fyco1a – FYVE and coiled-coil domain autophagy adaptor 1a, Danio rerio

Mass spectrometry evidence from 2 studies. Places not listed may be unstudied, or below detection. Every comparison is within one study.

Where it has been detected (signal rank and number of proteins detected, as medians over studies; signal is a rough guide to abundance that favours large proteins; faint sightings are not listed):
- larval trunk	rank 3700 of 5700 (1 study)

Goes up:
- day 28 (late stationary phase) vs day 4 (early exponential phase), in zebrafish PAC2 embryonic cell line cultured cells: 1.7× (n=3)
- day 18 (early stationary phase) vs day 7 (mid-exponential phase), in zebrafish PAC2 embryonic cell line cultured cells: 1.7× (n=3)